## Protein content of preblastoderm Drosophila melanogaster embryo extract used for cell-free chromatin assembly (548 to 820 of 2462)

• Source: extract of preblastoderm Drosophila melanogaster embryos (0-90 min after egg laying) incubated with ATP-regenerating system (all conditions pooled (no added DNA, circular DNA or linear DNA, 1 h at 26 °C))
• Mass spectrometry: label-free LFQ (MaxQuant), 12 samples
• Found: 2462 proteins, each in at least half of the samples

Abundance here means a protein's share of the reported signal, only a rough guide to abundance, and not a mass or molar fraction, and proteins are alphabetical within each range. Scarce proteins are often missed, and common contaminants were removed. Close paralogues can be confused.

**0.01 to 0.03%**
Guanylate binding protein 128up (128up) [P32234]; Acbp1-PB [FBpp0312113]; Akap200-PG [FBpp0309215]; RAC serine/threonine-protein kinase (Akt) [Q8INB9]; Spectrin alpha chain (alpha-Spec) [P13395]; Alpha-soluble NSF attachment protein (alphaSnap) [Q23983]; AMPdeam-PE [FBpp0290266]; Amph-PA [FBpp0086941]; Annexin B9 (AnxB9) [P22464]; AP-1gamma-PI [FBpp0305942]; Adenine phosphoribosyltransferase (Aprt) [P12426]; ADP ribosylation factor 4 (Arf4) [P40945]; ADP-ribosylation factor-like protein 2 (Arl2) [Q06849]; Actin-related protein 2/3 complex subunit 2 (Arpc2) [Q9VIM5]; Arpc4-PA [FBpp0078831]; Serrate RNA effector molecule homolog (Ars2) [Q9V9K7]; Art3-PA [FBpp0082588]; Protein abnormal spindle (asp) [Q9VC45]; Atg7-PA [FBpp0085891]; Serine-arginine protein 55 (B52) [P26686]; Bacchus (Bacc) [Q9VQF7].
Barrier-to-autointegration factor (baf) [Q9VLU0]; Bap55-PA [FBpp0086115]; Protein bicaudal D (BicD) [P16568]; E3 ubiquitin-protein ligase Bre1 (Bre1) [Q9VRP9]; Bruce-PC [FBpp0304071]; Bub3-PB [FBpp0308293]; cana-PA [FBpp0079795]; casp-PC [FBpp0308803]; Cyclin-dependent kinase 2 (Cdk2) [P23573]; CG10184-PA [FBpp0083872]; CG10565-PB [FBpp0293954]; CG10802-PA [FBpp0070543]; CG10973-PB [FBpp0099759]; CG11444-PB [FBpp0310167]; CG12279-PA [FBpp0082125]; CG12702-PC [FBpp0312072]; CG13366-PG [FBpp0308521]; CG13630-PA [FBpp0084120]; CG14207-PD [FBpp0311833]; CG14309-PA [FBpp0083001]; CG14434-PB [FBpp0309980].
CG15717-PE [FBpp0310939]; CG17493-PD [FBpp0304878]; CG17746-PB [FBpp0072956]; CG1910-PA [FBpp0085198]; Probable alpha-aspartyl dipeptidase (CG2200) [Q9VYH3]; CG2990-PB [FBpp0071350]; CG31098-PA [FBpp0084237]; CG31368-PD [FBpp0290264]; CG31673-PB [FBpp0308642]; CG32066-PB [FBpp0076007]; CG32104-PB [FBpp0075718]; CG32549-PF [FBpp0074347]; CG33158-PB [FBpp0075148]; CG33722-PE [FBpp0311482]; Mini-chromosome maintenance complex-binding protein (CG3430) [Q9VM60]; CG3939-PB [FBpp0310197]; CG42813-PB [FBpp0312462]; CG4593-PB [FBpp0309989]; UPF0587 protein CG4646 (CG4646) [A1Z9A2]; CG4849-PA [FBpp0084626]; CG5126-PA [FBpp0077643].
CG5290-PA [FBpp0074918]; CG5515-PD [FBpp0311410]; CG7054-PA [FBpp0083647]; CG7182-PB [FBpp0311665]; CG7265-PA [FBpp0082468]; CG7322-PC [FBpp0311891]; Eukaryotic initiation factor 4A-III (CG7483) [Q9VHS8]; CG7519-PA [FBpp0078009]; CG7546-PE [FBpp0293610]; CG7789-PA [FBpp0084849]; CG7966-PA [FBpp0082183]; CG8031-PA [FBpp0082187]; CG8142-PA [FBpp0074246]; CG8149-PA [FBpp0081539]; CG8963-PE [FBpp0309119]; Protein BCCIP homolog (CG9286) [Q9VFR0]; CG9391-PC [FBpp0296988]; Cold shock domain-containing protein CG9705 (CG9705) [Q9VVA0]; CG9934-PB [FBpp0290465]; Filamin-A (cher) [Q9VEN1]; DNA polymerase epsilon subunit 3 (Chrac-14) [Q9V444].
Molybdenum cofactor synthesis protein cinnamon (cin) [P39205]; Casein kinase II subunit beta (CkIIbeta) [P08182]; Clathrin light chain (Clc) [Q9VWA1]; Protein clueless (clu) [A1ZAB5]; cmet-PC [FBpp0304511]; F-actin-capping protein subunit beta (cpb) [P48603]; COP9 signalosome complex subunit 1b (CSN1b) [Q9VVU5]; CSN5-PB [FBpp0306602]; COP9 signalosome complex subunit 6 (CSN6) [Q9VCY3]; COP9 signalosome complex subunit 7 (CSN7) [Q9V4S8]; COP9 signalosome complex subunit 8 (CSN8) [Q7KTH8]; Cathepsin L1 (CtsL1) [Q95029]; Cullin homolog 1 (Cul1) [Q24311]; Cul2-PB [FBpp0085255]; Cul4-PB [FBpp0290569]; Dbp80-PB [FBpp0112438]; Dek-PE [FBpp0305164]; Density-regulated protein homolog (DENR) [Q9VX98]; Augmin complex subunit dgt6 (dgt6) [Q9VAP2]; Dip-C-PB [FBpp0311237]; Dis3-PB [FBpp0306666].
DNA polymerase interacting tetratricopeptide repeat-containing, protein of 47 kDa (Dpit47) [A1Z6M6]; Dual specificity mitogen-activated protein kinase kinase dSOR1 (Dsor1) [Q24324]; eIF1A-PC [FBpp0310418]; eIF2Bdelta-PD [FBpp0291521]; eIF2Bgamma-PA [FBpp0086469]; Eukaryotic translation initiation factor 3 subunit E (eIF3e) [O77410]; Eukaryotic translation initiation factor 3 subunit H (eIF3h) [Q9U9Q4]; Eukaryotic translation initiation factor 3 subunit I (eIF3i) [O02195]; Eukaryotic translation initiation factor 3 subunit J (eIF3j) [Q7K550]; eIF4H1-PE [FBpp0310226]; EloB-PA [FBpp0083354]; EloC-PB [FBpp0085725]; endos-PF [FBpp0305267]; epsilonCOP-PA [FBpp0078891]; ERp60-PA [FBpp0087164]; Flap endonuclease 1 (Fen1) [Q7K7A9]; rRNA 2'-O-methyltransferase fibrillarin (Fib) [Q9W1V3]; Fnta-PB [FBpp0307904]; fray-PI [FBpp0312568]; Glutamate--cysteine ligase (Gclc) [Q9W3K5]; glob1-PF [FBpp0310754].
glu-PA [FBpp0080489]; Got2-PA [FBpp0077536]; Protein groucho (gro) [P16371]; GstE13-PB [FBpp0291657]; GstO1-PA [FBpp0076376]; HDAC6-PA [FBpp0073825]; Histone H2B (His2B) [P02283]; His3.3B-PE [FBpp0309302]; HnRNP-K-PE [FBpp0290974]; Heterogeneous nuclear ribonucleoprotein 27C (Hrb27C) [P48809]; Heterogeneous nuclear ribonucleoprotein 87F (Hrb87F) [P48810]; Insulin-degrading enzyme (Ide) [P22817]; iPLA2-VIA-PD [FBpp0076094]; Irp-1A-PA [FBpp0083720]; Chromatin-remodeling complex ATPase chain Iswi (Iswi) [Q24368]; Kinesin-like protein Klp10A (Klp10A) [Q960Z0]; Kinesin-like protein Klp61F (Klp61F) [P46863]; LManII-PA [FBpp0079620]; lqfR-PD [FBpp0288790]; mad2-PA [FBpp0076819]; Protein mahjong (mahj) [Q9W2F2].
Molybdenum cofactor sulfurase (mal) [Q9VRA2]; Nuclear pore complex protein Nup88 (mbo) [Q9GYU8]; Malignant T-cell-amplified sequence 1 homolog (MCTS1) [Q9W445]; Mdh2-PA [FBpp0082985]; Chromodomain-helicase-DNA-binding protein Mi-2 homolog (Mi-2) [O97159]; Ubiquitin carboxyl-terminal hydrolase MINDY-3 homolog (mindy3) [Q9VWN5]; Myosin-2 essential light chain (Mlc-c) [P54357]; DNA-binding protein modulo (mod) [P13469]; mop-PA [FBpp0075450]; mor-PA [FBpp0082692]; Cysteine and histidine-rich domain-containing protein morgana (mora) [Q9VCC0]; muskelin-PA [FBpp0086999]; Nicotinate phosphoribosyltransferase (Naprt) [Q9VQX4]; Serine protease ndl (ndl) [P98159]; nocte-PC [FBpp0298823]; nop5-PA [FBpp0078997]; H/ACA ribonucleoprotein complex subunit 4 (Nop60B) [O44081]; Not1-PF [FBpp0291332]; Vesicle-fusing ATPase 2 (Nsf2) [P54351]; nst-PA [FBpp0075699]; Nuclear pore complex protein Nup107 (Nup107) [Q9V466].
Nuclear pore complex protein Nup133 (Nup133) [Q9VCW3]; Nuclear pore complex protein Nup154 (Nup154) [Q9V463]; Nuclear pore complex protein Nup160 homolog (Nup160) [Q9VKJ3]; Nuclear pore complex protein Nup214 (Nup214) [Q9W1X4]; Nup43-PA [FBpp0082998]; Nucleoporin seh1 (Nup44A) [Q7K2X8]; Nuclear pore glycoprotein p62 (Nup62) [Q7JXF5]; Nuclear pore complex protein Nup75 (Nup75) [A1YK02]; Nuclear pore complex protein Nup98-Nup96 (Nup98-96) [Q9VCH5]; Oga-PA [FBpp0083452]; Mitogen-activated protein kinase p38b (p38b) [O61443]; Protein disulfide-isomerase (Pdi) [P54399]; Probable prefoldin subunit 6 (Pfdn6) [Q9VW56]; Phosducin-like protein 2 (PhLP2) [Q8MR62]; pins-PA [FBpp0084559]; cAMP-dependent protein kinase type II regulatory subunit (Pka-R2) [P81900]; Phosphomannomutase (Pmm2) [Q9VTZ6]; Protein peanut (pnut) [P40797]; DNA polymerase alpha subunit B (PolA2) [Q9VB62]; DNA polymerase delta subunit 2 (PolD2) [Q9W088]; DNA polymerase epsilon catalytic subunit 1 (PolE1) [Q9VCN1].
DNA-directed RNA polymerase II subunit RPB1 (Polr2A) [P04052]; DNA-directed RNA polymerase II subunit RPB2 (Polr2B) [P08266]; Serine/threonine-protein phosphatase 4 regulatory subunit 2 (PPP4R2r) [Q9W2U4]; Amidophosphoribosyltransferase (Prat) [Q27601]; DNA primase large subunit (Prim2) [Q9VPH2]; Low molecular weight phosphotyrosine protein phosphatase 1 (primo-1) [P82890]; Psi-PB [FBpp0086220]; Phagocyte signaling-impaired protein (psidin) [Q9VDQ7]; Serine/threonine-protein phosphatase 2A activator (Ptpa) [Q9VQQ0]; DNA repair protein RAD50 (rad50) [Q9W252]; Protein Rae1 (Rae1) [Q9W2E7]; Ranbp21-PB [FBpp0309478]; rb-PD [FBpp0310168]; RfC3-PA [FBpp0079609]; Gem-associated protein 5 (rig) [Q86BY9]; rin-PG [FBpp0312064]; Mitogen-activated protein kinase ERK-A (rl) [P40417]; Large ribosomal subunit protein eL13 (RpL13) [P41126]; Large ribosomal subunit protein eL14 (RpL14) [P55841]; RpL6-PA [FBpp0085165]; Large ribosomal subunit protein uL30 (RpL7) [P32100].
Large ribosomal subunit protein eL8 (RpL7A) [P46223]; Large ribosomal subunit protein uL6 (RpL9) [P50882]; Large ribosomal subunit protein P1 (RpLP1) [P08570]; Small ribosomal subunit protein eS10B (RpS10b) [Q9VWG3]; Small ribosomal subunit protein uS17 (RpS11) [Q0E9B6]; Small ribosomal subunit protein uS15 (RpS13) [Q03334]; Small ribosomal subunit protein uS8A (RpS15Aa) [P48149]; Small ribosomal subunit protein uS9 (RpS16) [Q9W237]; Small ribosomal subunit protein eS17 (RpS17) [P17704]; Small ribosomal subunit protein eS19A (RpS19a) [P39018]; Small ribosomal subunit protein eS21 (RpS21) [O76927]; Small ribosomal subunit protein eS25 (RpS25) [P48588]; RpS27-PB [FBpp0293236]; Small ribosomal subunit protein uS4 (RpS9) [P55935]; Exosome complex component RRP40 (Rrp40) [Q8IPX7]; S-adenosylmethionine synthase (Sams) [P40320]; Probable N-acetyltransferase san (san) [Q9NHD5]; Protein SEC13 homolog (Sec13) [Q9V3J4]; Protein SET (Set) [P53997]; Splicing factor 3B subunit 3 (Sf3b3) [Q9W0M7]; Protein kinase shaggy (sgg) [P18431].
sgll-PB [FBpp0081245]; Sgt1-PA [FBpp0081351]; Charged multivesicular body protein 4 (shrb) [Q8T0Q4]; Small nuclear ribonucleoprotein-associated protein B (SmB) [Q05856]; Survival motor neuron protein (Smn) [Q9VV74]; Smr-PF [FBpp0305908]; Smyd4-4-PA [FBpp0087091]; sni-PB [FBpp0311239]; Snx1-PA [FBpp0077206]; Snx6-PA [FBpp0079247]; Sodh-2-PA [FBpp0081800]; Myosin regulatory light chain sqh (sqh) [P40423]; Signal recognition particle subunit SRP68 (Srp68) [Q9VSS2]; Strn-Mlck-PT [FBpp0307634]; Heterochromatin protein 1 (Su(var)205) [P05205]; Cytoplasmic dynein 1 intermediate chain (sw) [Q24246]; Tap42-PA [FBpp0080045]; TBCB-PA [FBpp0085690]; Tyrosyl-DNA phosphodiesterase 1 (Tdp1) [Q9VQM4]; timeout-PA [FBpp0082180]; Tropomyosin-1, isoforms 9A/A/B (Tm1) [P06754].
TSG101-PA [FBpp0075088]; tst-PB [FBpp0306916]; TTLL12-PA [FBpp0087973]; Twinfilin (twf) [Q9VFM9]; Ubiquitin-conjugating enzyme E2-18 kDa (Ubc10) [Q7K738]; Ubiquitin-like domain-containing CTD phosphatase 1 (Ublcp1) [Q9XZ16]; Ubqn-PB [FBpp0309477]; Ubiquitin fusion degradation protein 1 homolog (Ufd1) [Q9VTF9]; unc-45-PB [FBpp0312575]; Carnosine N-methyltransferase unmet (unmet) [Q9I7X6]; V-type proton ATPase subunit F 1 (Vha14-1) [Q24583]; GTPase-GDP dissociation stimulator vimar (vimar) [A1Z6S7]; Vps29-PA [FBpp0077625]; Vps35-PA [FBpp0071686]; wdb-PE [FBpp0084579]; wmd-PB [FBpp0112025]; tRNA (guanine-N(7)-)-methyltransferase non-catalytic subunit wuho (wuho) [Q9W415]; Vitellogenin receptor Yl (yl) [P98163]; Zinc finger protein ZPR1 (Zpr1) [Q9W379]; Centromere/kinetochore protein zw10 (Zw10) [Q9W4X9]; Protein zwilch (Zwilch) [Q9VA00].